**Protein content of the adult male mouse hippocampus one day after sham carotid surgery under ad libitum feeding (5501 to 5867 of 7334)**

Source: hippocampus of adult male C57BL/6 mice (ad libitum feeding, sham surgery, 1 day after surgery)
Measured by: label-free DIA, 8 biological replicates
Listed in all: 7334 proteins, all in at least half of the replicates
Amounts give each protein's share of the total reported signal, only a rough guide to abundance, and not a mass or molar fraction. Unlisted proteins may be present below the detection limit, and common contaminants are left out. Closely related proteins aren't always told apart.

Wdr33 [Q8K4P0]	10 ppm
Golgb1 [E9PVZ8]	10 ppm
Rbbp5 [Q8BX09]	10 ppm
Commd6 [Q3V4B5]	10 ppm
Ep400 [Q8CHI8]	10 ppm
Trmt10c [Q3UFY8]	10 ppm
Acvr1 [P37172]	10 ppm
Chd2 [E9PZM4]	10 ppm
Dapk1 [Q80YE7]	10 ppm
Ctdnep1 [Q3TP92]	10 ppm
Tle5 [P63002]	10 ppm
Nelfa [Q8BG30]	10 ppm
Slain2 [Q8CI08]	10 ppm
Fam98c [E9PYD1]	10 ppm
Bnip3l [Q9Z2F7]	10 ppm
Gtpbp8 [Q9CY28]	10 ppm
Ppm1k [Q8BXN7]	10 ppm
Akap8l [Q9R0L7]	10 ppm
Trmt2a [Q8BNV1]	10 ppm
Cog4 [Q8R1U1]	10 ppm
Gpkow [Q56A08]	10 ppm
Slc5a7 [Q8BGY9]	10 ppm
Stx2 [Q00262]	10 ppm
Stac2 [Q8R1B0]	10 ppm
Engase [Q8BX80]	10 ppm
Sec61a1 [P61620]	10 ppm
P2ry12 [Q9CPV9]	10 ppm
Ergic2 [Q9CR89]	10 ppm
Lgals3 [P16110]	10 ppm
Dvl1 [P51141]	10 ppm
Cd2bp2 [Q9CWK3]	10 ppm
TCAIM [Q66JZ4]	10 ppm
Bin2 [D3Z6Q9]	10 ppm
Crtc3 [Q91X84]	10 ppm
Dus2 [Q9D7B1]	10 ppm
Rnft2 [Q3UF64]	10 ppm
Ddx41 [Q91VN6]	10 ppm
Cwc27 [Q3TKY6]	10 ppm
Gosr2 [O35166]	10 ppm
Camk2n1 [Q6QWF9]	10 ppm
Slc25a26 [Q5U680]	10 ppm
Papss2 [O88428]	10 ppm
Hap1 [O35668]	10 ppm
Ankh [Q9JHZ2]	10 ppm
Smpdl3a [P70158]	10 ppm
F13a1 [Q8BH61]	10 ppm
Slc27a5 [Q4LDG0]	10 ppm
Tab3 [Q571K4]	10 ppm
Rsl1d1 [Q8BVY0]	10 ppm
Kcnab3 [P97382]	10 ppm
Ncor2 [Q9WU42]	10 ppm
Pxn [Q8VI36]	10 ppm
Gusb [P12265]	10 ppm
Trpc4 [Q9QUQ5]	10 ppm
Afg2a [Q3UMC0]	10 ppm
Nhsl1 [Q8CAF4]	10 ppm
Sap30bp [Q02614]	10 ppm
Q8R092 (Protein C1orf43 homolog)	10 ppm
Abhd17a [Q99JW1]	10 ppm
Entpd5 [Q9WUZ9]	10 ppm
Frs2 [Q8C180]	10 ppm
St6galnac5 [Q9QYJ1]	10 ppm
Ythdc1 [E9Q5K9]	9.9 ppm
Nufip2 [Q5F2E7]	9.9 ppm
Phactr4 [Q501J7]	9.9 ppm
Rabep2 [Q91WG2]	9.9 ppm
Aars2 [Q14CH7]	9.9 ppm
Prcc [Q9EQC8]	9.9 ppm
Mtg1 [Q8R2R6]	9.9 ppm
Cep41 [Q99NF3]	9.9 ppm
Atp9b [P98195]	9.9 ppm
Vma22 [Q8VE99]	9.9 ppm
Gstt1 [Q64471]	9.9 ppm
Dpf1 [Q9QX66]	9.9 ppm
Nucks1 [Q80XU3]	9.9 ppm
Mrtfa [Q8K4J6]	9.9 ppm
Focad [A2AKG8]	9.9 ppm
Moxd1 [Q9CXI3]	9.8 ppm
Mtatp6 [P00848]	9.8 ppm
Rab34 [Q64008]	9.8 ppm
Tcf4 [Q60722]	9.8 ppm
Crlf3 [Q9Z2L7]	9.8 ppm
Slc20a2 [Q80UP8]	9.8 ppm
Smpd4 [Q6ZPR5]	9.8 ppm
Grwd1 [Q810D6]	9.8 ppm
Ercc4 [Q9QZD4]	9.8 ppm
Ulk2 [Q9QY01]	9.8 ppm
Zmynd8 [A2A484]	9.8 ppm
Tnk2 [O54967]	9.8 ppm
Hsbp1 [Q9CQZ1]	9.8 ppm
Tor1a [Q9ER39]	9.8 ppm
Srpk1 [O70551]	9.8 ppm
Gbp2 [Q9Z0E6]	9.8 ppm
Polr3f [Q921X6]	9.8 ppm
Smug1 [Q6P5C5]	9.8 ppm
Ulk1 [O70405]	9.8 ppm
Pcna [P17918]	9.8 ppm
Gdap2 [Q9DBL2]	9.7 ppm
Il6st [Q00560]	9.7 ppm
F11r [O88792]	9.7 ppm
Trmu [Q9DAT5]	9.7 ppm
Kif3c [O35066]	9.7 ppm
Abi3 [Q8BYZ1]	9.7 ppm
Pgpep1 [Q9ESW8]	9.7 ppm
Timp2 [P25785]	9.7 ppm
Inpp4b [Q6P1Y8]	9.7 ppm
Mcoln1 [Q99J21]	9.7 ppm
Foxk2 [Q3UCQ1]	9.7 ppm
Mto1 [Q923Z3]	9.7 ppm
Trmt6 [Q8CE96]	9.7 ppm
Exosc1 [Q9DAA6]	9.7 ppm
Tmed5 [Q9CXE7]	9.7 ppm
Slc33a1 [Q99J27]	9.7 ppm
Tbr1 [Q64336]	9.7 ppm
Szt2 [A2A9C3]	9.7 ppm
Gramd1a [Q8VEF1]	9.6 ppm
Clptm1l [Q8BXA5]	9.6 ppm
Cybc1 [Q3TYS2]	9.6 ppm
Lamb1 [P02469]	9.6 ppm
Sec24d [Q6NXL1]	9.6 ppm
Lum [P51885]	9.6 ppm
Serinc3 [Q9QZI9]	9.6 ppm
Tnrc6b [Q8BKI2]	9.6 ppm
Tmeff1 [Q6PFE7]	9.6 ppm
Fez1 [Q8K0X8]	9.6 ppm
Cant1 [Q8VCF1]	9.6 ppm
Pes1 [Q9EQ61]	9.6 ppm
Saal1 [Q9D2C2]	9.6 ppm
Cep97 [Q9CZ62]	9.6 ppm
Abca3 [Q8R420]	9.6 ppm
Pet117 [P0DJF2]	9.6 ppm
Apbb2 [Q9DBR4]	9.6 ppm
Snrpb2 [Q9CQI7]	9.6 ppm
Pak6 [Q3ULB5]	9.6 ppm
Ckm [P07310]	9.6 ppm
Mapk14 [P47811]	9.6 ppm
Rassf2 [Q8BMS9]	9.6 ppm
Mtres1 [Q9CQF4]	9.6 ppm
Ehhadh [Q9DBM2]	9.5 ppm
Abcc1 [O35379]	9.5 ppm
Ppfibp2 [O35711]	9.5 ppm
Aif1l [Q9EQX4]	9.5 ppm
Tmem200a [Q8C817]	9.5 ppm
Tmem223 [Q9CQE2]	9.5 ppm
Prox1 [P48437]	9.5 ppm
Senp3 [Q9EP97]	9.5 ppm
Enpp1 [P06802]	9.5 ppm
Dennd6b [Q9D9V7]	9.5 ppm
Slc35g2 [D3YVE8]	9.5 ppm
Nckap1l [Q8K1X4]	9.5 ppm
Dph1 [Q5NCQ5]	9.5 ppm
Gtf2f2 [Q8R0A0]	9.5 ppm
Gne [Q91WG8]	9.5 ppm
Neurl4 [Q5NCX5]	9.5 ppm
Tmem120a [Q8C1E7]	9.4 ppm
Nup43 [P59235]	9.4 ppm
Eppk1 [Q8R0W0]	9.4 ppm
Stx5 [Q8K1E0]	9.4 ppm
Ttyh2 [Q3TH73]	9.4 ppm
Bcl7b [Q921K9]	9.4 ppm
Cpsf4 [Q8BQZ5]	9.4 ppm
Gpat4 [Q8K2C8]	9.4 ppm
Atf2 [P16951]	9.4 ppm
Nfat5 [Q9WV30]	9.4 ppm
Ppp1r16b [Q8VHQ3]	9.4 ppm
Gpr89 [Q8BS95]	9.4 ppm
Bop1 [P97452]	9.4 ppm
Tspan15 [F7BWT7]	9.4 ppm
Mapk8ip1 [Q9WVI9]	9.4 ppm
Q9CWU4 (UPF0690 protein C1orf52 homolog)	9.4 ppm
Tubgcp6 [G5E8P0]	9.4 ppm
Ctbs [Q8R242]	9.4 ppm
Mon1a [Q6PDG8]	9.3 ppm
Olfml3 [Q8BK62]	9.3 ppm
Pofut1 [Q91ZW2]	9.3 ppm
Ccdc90b [Q8C3X2]	9.3 ppm
Larp4 [Q8BWW4]	9.3 ppm
Map3k12 [Q60700]	9.3 ppm
Ptpn12 [P35831]	9.3 ppm
Lmbrd1 [Q8K0B2]	9.3 ppm
Spag1 [Q80ZX8]	9.3 ppm
Crb2 [Q80YA8]	9.3 ppm
C2cd2 [E9Q3C1]	9.3 ppm
Rnase4 [Q9JJH1]	9.3 ppm
Fam185a [Q7TPD2]	9.3 ppm
Cradd [O88843]	9.3 ppm
Rwdd2a [Q9D9S3]	9.3 ppm
Fam110b [Q8C739]	9.3 ppm
Hs2st1 [Q8R3H7]	9.3 ppm
Nabp2 [Q8R2Y9]	9.3 ppm
Exosc4 [Q921I9]	9.3 ppm
Chd3 [B1AR17]	9.3 ppm
Wdtc1 [Q80ZK9]	9.3 ppm
Nf2 [P46662]	9.3 ppm
Dennd4a [E9Q8V6]	9.2 ppm
Capg [P24452]	9.2 ppm
Tmem186 [Q9CR76]	9.2 ppm
Fam13c [Q9DBR2]	9.2 ppm
Otud4 [B2RRE7]	9.2 ppm
Wwp2 [Q9DBH0]	9.2 ppm
Fmod [P50608]	9.2 ppm
Stau2 [Q8CJ67]	9.2 ppm
Alg9 [Q8VDI9]	9.2 ppm
Urgcp [Q5NCI0]	9.2 ppm
Mtmr10 [Q7TPM9]	9.2 ppm
Smarcc1 [P97496]	9.2 ppm
Pgghg [Q8BP56]	9.2 ppm
Srgap1 [Q91Z69]	9.2 ppm
Mrps6 [P58064]	9.2 ppm
Mtmr3 [Q8K296]	9.1 ppm
Lgals3bp [Q07797]	9.1 ppm
Ints3 [Q7TPD0]	9.1 ppm
Cdh6 [P97326]	9.1 ppm
Slain1 [Q68FF7]	9.1 ppm
Rbm12b2/Rbm12b1 [Q66JV4]	9.1 ppm
Ahdc1 [Q6PAL7]	9.1 ppm
Ctsz [Q9WUU7]	9.1 ppm
Mcm3ap [Q9WUU9]	9.1 ppm
Golga5 [Q9QYE6]	9.1 ppm
Rock1 [P70335]	9.1 ppm
Pxk [Q8BX57]	9.1 ppm
Mvb12a [Q78HU3]	9.1 ppm
Glrx2 [Q923X4]	9.1 ppm
Dennd5a [Q6PAL8]	9.1 ppm
Ppp2r2b [Q6ZWR4]	9.1 ppm
Prelid3a [Q8VE85]	9.1 ppm
Ctnna3 [Q65CL1]	9.1 ppm
Pcmtd2 [Q8BHD8]	9.1 ppm
Thra [P63058]	9 ppm
Mrps11 [Q9DCA2]	9 ppm
Asic1 [Q6NXK8]	9 ppm
Plcd4 [Q8K3R3]	9 ppm
Caskin2 [Q8VHK1]	9 ppm
Dpyd [Q8CHR6]	9 ppm
Pdgfrb [P05622]	9 ppm
Tm7sf2 [Q71KT5]	9 ppm
Znf385a [Q8VD12]	9 ppm
Cdc37l1 [Q9CZP7]	9 ppm
Dhps [Q3TXU5]	9 ppm
Cyp7b1 [Q60991]	9 ppm
Npr2 [Q6VVW5]	9 ppm
Cfh [P06909]	9 ppm
Sema6d [Q76KF0]	9 ppm
Rcn1 [Q05186]	9 ppm
Slc43a2 [Q8CGA3]	9 ppm
Polg2 [Q9QZM2]	9 ppm
Tox4 [Q8BU11]	9 ppm
Tmem169 [Q8BG50]	8.9 ppm
Mon1b [Q8BMQ8]	8.9 ppm
Tpgs1 [Q99MS8]	8.9 ppm
Ankrd44 [B2RXR6]	8.9 ppm
Mrpl51 [Q9CPY1]	8.9 ppm
Atg12 [Q9CQY1]	8.9 ppm
Serpina3n [Q91WP6]	8.9 ppm
Rnf181 [Q9CY62]	8.9 ppm
Fgd4 [Q91ZT5]	8.9 ppm
Tom1l1 [Q923U0]	8.9 ppm
Magee2 [Q52KG3]	8.9 ppm
Rims4 [P60191]	8.9 ppm
Slc38a1 [Q8K2P7]	8.9 ppm
Pcdh8 [Q7TSK3]	8.9 ppm
Pnkp [Q9JLV6]	8.9 ppm
Bbs1 [Q3V3N7]	8.9 ppm
Mea1 [Q64327]	8.9 ppm
Carmil3 [Q3UFQ8]	8.9 ppm
Map3k7 [Q62073]	8.9 ppm
Ptgis [O35074]	8.9 ppm
Eif4enif1 [Q9EST3]	8.9 ppm
Lrrc20 [Q8CI70]	8.9 ppm
Arap1 [Q4LDD4]	8.8 ppm
Psmb10 [O35955]	8.8 ppm
Klhdc8b [Q9D2D9]	8.8 ppm
Swap70 [Q6A028]	8.8 ppm
Rbbp6 [P97868]	8.8 ppm
Wdsub1 [Q9D0I6]	8.8 ppm
Slc26a11 [Q80ZD3]	8.8 ppm
Sergef [Q80YD6]	8.8 ppm
Ergic3 [Q9CQE7]	8.8 ppm
Wipi1 [Q8R3E3]	8.8 ppm
Rint1 [Q8BZ36]	8.8 ppm
Nup188 [Q6ZQH8]	8.8 ppm
Cpeb4 [Q7TN98]	8.8 ppm
Zmym2 [Q9CU65]	8.8 ppm
Ift74 [Q8BKE9]	8.8 ppm
Med25 [Q8VCB2]	8.8 ppm
Cdr2l [A2A6T1]	8.8 ppm
Bdh2 [Q8JZV9]	8.8 ppm
Tcf20 [Q9EPQ8]	8.8 ppm
Trak2 [Q6P9N8]	8.8 ppm
Pus7 [Q91VU7]	8.8 ppm
Brix1 [Q9DCA5]	8.7 ppm
Ptprk [P35822]	8.7 ppm
Heatr3 [Q8BQM4]	8.7 ppm
Itih2 [Q61703]	8.7 ppm
Frzb [P97401]	8.7 ppm
Akap7 [Q7TN79]	8.7 ppm
Nup50 [Q9JIH2]	8.7 ppm
Chadl [E9Q7T7]	8.7 ppm
Sat2 [Q6P8J2]	8.7 ppm
Hexd [Q3U4H6]	8.7 ppm
Elapor2 [Q3UZV7]	8.7 ppm
Bicd2 [Q921C5]	8.7 ppm
Nek4 [Q9Z1J2]	8.7 ppm
Trmt1l [A2RSY6]	8.7 ppm
Neurod2 [Q62414]	8.7 ppm
Kdelr1 [Q99JH8]	8.7 ppm
Grm8 [P47743]	8.7 ppm
Lrrc58 [Q3UGP9]	8.7 ppm
Dner [Q8JZM4]	8.7 ppm
Plxna3 [P70208]	8.7 ppm
Stat5b [P42232]	8.6 ppm
Dennd4c [A6H8H2]	8.6 ppm
Galns [Q571E4]	8.6 ppm
Nelfcd [Q922L6]	8.6 ppm
Gnpnat1 [Q9JK38]	8.6 ppm
Ncbp3 [Q8BZR9]	8.6 ppm
Mcub [Q810S1]	8.6 ppm
Spry2 [Q9QXV8]	8.6 ppm
Pbrm1 [Q8BSQ9]	8.6 ppm
Szrd1 [Q6NXN1]	8.6 ppm
Lsm1 [Q8VC85]	8.6 ppm
Nap1l5 [Q9JJF0]	8.6 ppm
Dohh [Q99LN9]	8.6 ppm
Mib1 [Q80SY4]	8.6 ppm
Smg6 [P61406]	8.6 ppm
Shb [Q6PD21]	8.6 ppm
Noa1 [Q9JJG9]	8.6 ppm
Prpf3 [Q922U1]	8.6 ppm
Prkab1 [Q9R078]	8.6 ppm
Fam131a [Q8BWU3]	8.6 ppm
Dbr1 [Q923B1]	8.6 ppm
Hebp2 [Q9WU63]	8.6 ppm
Pno1 [Q9CPS7]	8.6 ppm
Tpst1 [O70281]	8.5 ppm
Prorsd1 [Q9D820]	8.5 ppm
Hmg20a [Q9DC33]	8.5 ppm
B4galnt1 [Q09200]	8.5 ppm
Pja2 [Q80U04]	8.5 ppm
Lima1 [Q9ERG0]	8.5 ppm
Arsg [Q3TYD4]	8.5 ppm
Nudt7 [Q99P30]	8.5 ppm
Dido1 [Q8C9B9]	8.5 ppm
Fdft1 [P53798]	8.5 ppm
Champ1 [Q8K327]	8.5 ppm
Cnn1 [Q08091]	8.5 ppm
Zc3hc1 [Q80YV2]	8.5 ppm
Zfand1 [Q8BFR6]	8.5 ppm
Tcof1 [O08784]	8.5 ppm
Lrrc1 [Q80VQ1]	8.5 ppm
Myd88 [P22366]	8.5 ppm
Ahctf1 [Q8CJF7]	8.5 ppm
Stk38 [Q91VJ4]	8.5 ppm
Aldh1a2 [Q62148]	8.5 ppm
Pdlim2 [Q8R1G6]	8.5 ppm
Cdh9 [P70407]	8.5 ppm
Lrtm2 [Q8BGX3]	8.5 ppm
Rtf1 [A2AQ19]	8.5 ppm
Fv1 [P70213]	8.5 ppm
Bccip [Q9CWI3]	8.5 ppm
Cstf1 [Q99LC2]	8.5 ppm
R3hdm1 [E9Q9Q2]	8.5 ppm
Shmt1 [P50431]	8.5 ppm
Tssc4 [Q9JHE7]	8.5 ppm
Hook1 [Q8BIL5]	8.5 ppm
Ccnyl1 [D3YUJ3]	8.4 ppm
Cdc27 [A2A6Q5]	8.4 ppm
Abcg1 [Q64343]	8.4 ppm